## PE O-20:0_22:4

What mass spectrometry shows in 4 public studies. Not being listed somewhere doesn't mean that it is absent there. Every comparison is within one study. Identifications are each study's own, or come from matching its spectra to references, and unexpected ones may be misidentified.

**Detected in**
• MIA PaCa-2 cells (Homo sapiens) [1 study]
• small intestine (Mus musculus) [1 study]
• liver (Mus musculus) [1 study]
• blood serum (Mus musculus) [1 study]